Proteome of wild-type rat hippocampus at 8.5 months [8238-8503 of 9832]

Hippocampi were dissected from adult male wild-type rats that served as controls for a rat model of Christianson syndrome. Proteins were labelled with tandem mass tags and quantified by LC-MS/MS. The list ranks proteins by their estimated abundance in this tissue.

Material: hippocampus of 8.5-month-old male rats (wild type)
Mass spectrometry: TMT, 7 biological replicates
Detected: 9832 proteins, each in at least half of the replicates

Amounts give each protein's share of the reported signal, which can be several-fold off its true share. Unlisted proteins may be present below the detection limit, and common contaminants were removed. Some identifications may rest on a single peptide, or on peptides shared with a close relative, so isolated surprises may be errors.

8238. Cetn3; 2.1 ppm
8239. Eid2; 2.1 ppm
8240. Sstr1; 2.1 ppm
8241. Pdgfra; 2.1 ppm
8242. Adat2; 2.1 ppm
8243. Atp13a4; 2.1 ppm
8244. Rbms2; 2.1 ppm
8245. Pheta1; 2.1 ppm
8246. Abca12; 2.1 ppm
8247. Fbh1; 2.1 ppm
8248. Arhgef7; 2.1 ppm
8249. Chic1; 2.1 ppm
8250. G6pc3; 2.1 ppm
8251. Dicer1; 2.1 ppm
8252. Pfkfb3; 2.1 ppm
8253. Pcdhb5; 2.1 ppm
8254. Mfsd1; 2.1 ppm
8255. Brd10; 2.1 ppm
8256. Dusp23; 2 ppm
8257. Aqp1; 2 ppm
8258. Kin; 2 ppm
8259. Ca12; 2 ppm
8260. Spns2; 2 ppm
8261. Hhip; 2 ppm
8262. Maf1; 2 ppm
8263. Snapc5; 2 ppm
8264. Slc38a10; 2 ppm
8265. Setd2; 2 ppm
8266. Erfe; 2 ppm
8267. Rhbdl1; 2 ppm
8268. Gtf3c2; 2 ppm
8269. Chchd5; 2 ppm
8270. Sirt4; 2 ppm
8271. Ppp3cb; 2 ppm
8272. Zbtb47; 2 ppm
8273. Prr18; 2 ppm
8274. Kcnh8; 2 ppm
8275. Alkal2; 2 ppm
8276. Gnptab; 2 ppm
8277. Taf5l; 2 ppm
8278. Il22ra2; 2 ppm
8279. Lrrc61; 2 ppm
8280. Fancb; 2 ppm
8281. Slc37a4; 2 ppm
8282. Srcap; 2 ppm
8283. Eva1a; 2 ppm
8284. Kcnmb4; 2 ppm
8285. Nip7; 2 ppm
8286. Zscan21; 2 ppm
8287. Zfpm2; 2 ppm
8288. Lmo4; 2 ppm
8289. Fbxo4; 2 ppm
8290. Cacna2d2; 2 ppm
8291. Adra1a; 2 ppm
8292. Stradb; 2 ppm
8293. Rccd1; 2 ppm
8294. LOC108348103; 2 ppm
8295. Ephx4; 2 ppm
8296. Clec3b; 2 ppm
8297. Smoc1; 2 ppm
8298. Nle1; 2 ppm
8299. Txndc16; 2 ppm
8300. Tesk1; 2 ppm
8301. Suco; 2 ppm
8302. Steap2; 2 ppm
8303. Ntn1; 2 ppm
8304. St3gal5; 2 ppm
8305. Atoh8; 2 ppm
8306. Med15; 2 ppm
8307. Nae1; 2 ppm
8308. St8sia5; 2 ppm
8309. Mdm4; 2 ppm
8310. Magec2; 2 ppm
8311. Cnih4; 2 ppm
8312. Man2a1; 1.9 ppm
8313. Scarf2; 1.9 ppm
8314. Nrif1; 1.9 ppm
8315. Lbhd2; 1.9 ppm
8316. Or51a41; 1.9 ppm
8317. Grk4; 1.9 ppm
8318. Steap4; 1.9 ppm
8319. Ift57; 1.9 ppm
8320. Ubtd2; 1.9 ppm
8321. Ypel1; 1.9 ppm
8322. Surf6; 1.9 ppm
8323. Ulk4; 1.9 ppm
8324. Utp23; 1.9 ppm
8325. Pkd2; 1.9 ppm
8326. Herpud1; 1.9 ppm
8327. Hsd17b7; 1.9 ppm
8328. Ptp4a3; 1.9 ppm
8329. Kcnj2; 1.9 ppm
8330. Limd1; 1.9 ppm
8331. Mcub; 1.9 ppm
8332. Fbxw8; 1.9 ppm
8333. Epha3; 1.9 ppm
8334. Smtn; 1.9 ppm
8335. Arrdc1; 1.9 ppm
8336. H6pd; 1.9 ppm
8337. Ehbp1l1; 1.9 ppm
8338. Bms1; 1.9 ppm
8339. Calm2; 1.9 ppm
8340. Amer1; 1.9 ppm
8341. Fezf2; 1.9 ppm
8342. Cyp11b2; 1.9 ppm
8343. Nexn; 1.9 ppm
8344. Cables1; 1.9 ppm
8345. Stbd1; 1.9 ppm
8346. Tdp1; 1.9 ppm
8347. Eda; 1.9 ppm
8348. Vps54; 1.9 ppm
8349. Whrn; 1.9 ppm
8350. Ccdc138; 1.9 ppm
8351. Top1mt; 1.9 ppm
8352. Txndc15; 1.9 ppm
8353. Lpxn; 1.9 ppm
8354. Mbd2; 1.9 ppm
8355. Tdrd6; 1.9 ppm
8356. Slc25a30; 1.9 ppm
8357. Cep85l; 1.9 ppm
8358. Kcnn3; 1.9 ppm
8359. Pcdhga9; 1.9 ppm
8360. Cpsf4; 1.9 ppm
8361. Ankrd16; 1.9 ppm
8362. Arsl; 1.9 ppm
8363. Pnma3; 1.9 ppm
8364. Mphosph6; 1.9 ppm
8365. Dusp22; 1.9 ppm
8366. Gpatch1; 1.9 ppm
8367. Def8; 1.9 ppm
8368. Rhbdl3; 1.9 ppm
8369. Leng8; 1.9 ppm
8370. Zmiz1; 1.9 ppm
8371. Ppm1l; 1.8 ppm
8372. Sesn1; 1.8 ppm
8373. Rnasek; 1.8 ppm
8374. Zdhhc24; 1.8 ppm
8375. Yif1a; 1.8 ppm
8376. Klf13; 1.8 ppm
8377. Fam241a; 1.8 ppm
8378. Irf5; 1.8 ppm
8379. Maff; 1.8 ppm
8380. Dnajc15; 1.8 ppm
8381. Tmem176b; 1.8 ppm
8382. Spi1; 1.8 ppm
8383. Tmem134; 1.8 ppm
8384. Supt7l; 1.8 ppm
8385. Rnf169; 1.8 ppm
8386. Enox1; 1.8 ppm
8387. Lcat; 1.8 ppm
8388. Ceacam20; 1.8 ppm
8389. Gpr84; 1.8 ppm
8390. Slc2a6; 1.8 ppm
8391. Akain1; 1.8 ppm
8392. Tead3; 1.8 ppm
8393. Tcaf2; 1.8 ppm
8394. Gtf2h1; 1.8 ppm
8395. Nop14; 1.8 ppm
8396. Mcl1; 1.8 ppm
8397. Pate7; 1.8 ppm
8398. Rnf139; 1.8 ppm
8399. Plekhf1; 1.8 ppm
8400. Actg1; 1.8 ppm
8401. Metap2; 1.8 ppm
8402. Ambra1; 1.8 ppm
8403. Fgf1; 1.8 ppm
8404. Pex7; 1.8 ppm
8405. Ptpn5; 1.8 ppm
8406. Vav2; 1.8 ppm
8407. Kpna5; 1.8 ppm
8408. Mtg2; 1.8 ppm
8409. Desi2; 1.8 ppm
8410. Antkmt; 1.8 ppm
8411. Fbxw17; 1.8 ppm
8412. Ptch1; 1.8 ppm
8413. Pop7; 1.8 ppm
8414. Nkapd1; 1.8 ppm
8415. Acvr1c; 1.8 ppm
8416. Nppc; 1.8 ppm
8417. Uqcc6; 1.8 ppm
8418. Aph1a; 1.8 ppm
8419. Kcnh5; 1.8 ppm
8420. Bap1; 1.8 ppm
8421. Ugdh; 1.8 ppm
8422. Bst2; 1.8 ppm
8423. Psd3; 1.8 ppm
8424. Tril; 1.8 ppm
8425. Galnt18; 1.8 ppm
8426. Slc45a1; 1.8 ppm
8427. Xylb; 1.8 ppm
8428. Garin4; 1.8 ppm
8429. Morc3; 1.7 ppm
8430. Stard9; 1.7 ppm
8431. Ddx47; 1.7 ppm
8432. Kics2; 1.7 ppm
8433. Nfkbia; 1.7 ppm
8434. Tjap1; 1.7 ppm
8435. Arl13b; 1.7 ppm
8436. Actr6; 1.7 ppm
8437. Clasrp; 1.7 ppm
8438. Bahcc1; 1.7 ppm
8439. Plekhm1; 1.7 ppm
8440. Arhgap45; 1.7 ppm
8441. Dap; 1.7 ppm
8442. Flywch1; 1.7 ppm
8443. Actr8; 1.7 ppm
8444. Brat1; 1.7 ppm
8445. Phf21b; 1.7 ppm
8446. Zfpm1; 1.7 ppm
8447. Reck; 1.7 ppm
8448. N6amt1; 1.7 ppm
8449. Dnmbp; 1.7 ppm
8450. Abcg5; 1.7 ppm
8451. Barx2; 1.7 ppm
8452. Rtf2; 1.7 ppm
8453. Pomt1; 1.7 ppm
8454. Rdh16; 1.7 ppm
8455. Pex10; 1.7 ppm
8456. Htra4; 1.7 ppm
8457. Gtpbp10; 1.7 ppm
8458. Cnot6l; 1.7 ppm
8459. Srek1ip1; 1.7 ppm
8460. Ppt2; 1.7 ppm
8461. Npr2; 1.7 ppm
8462. Atf7ip; 1.7 ppm
8463. Gck; 1.7 ppm
8464. Aebp1; 1.7 ppm
8465. Slco2b1; 1.7 ppm
8466. Nfya; 1.7 ppm
8467. Tspyl1; 1.7 ppm
8468. Man1a1; 1.7 ppm
8469. Pcdh20; 1.7 ppm
8470. Pklr; 1.7 ppm
8471. Tgfa; 1.7 ppm
8472. Sec14l4; 1.7 ppm
8473. Gxylt1; 1.7 ppm
8474. Pik3c2g; 1.7 ppm
8475. Scyl3; 1.7 ppm
8476. Ints12; 1.7 ppm
8477. Pla2g4a; 1.7 ppm
8478. Etv6; 1.7 ppm
8479. Nsd3; 1.7 ppm
8480. Nudt6; 1.7 ppm
8481. Rnf166; 1.7 ppm
8482. Rexo1; 1.7 ppm
8483. Rif1; 1.7 ppm
8484. Mad2l1bp; 1.7 ppm
8485. Pigw; 1.7 ppm
8486. Med29; 1.7 ppm
8487. Tm2d3; 1.7 ppm
8488. Dvl2; 1.7 ppm
8489. Slc22a22; 1.7 ppm
8490. Rit1; 1.7 ppm
8491. Eya4; 1.7 ppm
8492. Yipf1; 1.7 ppm
8493. Aldh8a1; 1.6 ppm
8494. B9d2; 1.6 ppm
8495. Abcb1b; 1.6 ppm
8496. Myo16; 1.6 ppm
8497. Anapc10; 1.6 ppm
8498. Nop9; 1.6 ppm
8499. Fbxl8; 1.6 ppm
8500. RragB; 1.6 ppm
8501. Fam133b; 1.6 ppm
8502. Manea; 1.6 ppm
8503. Susd6; 1.6 ppm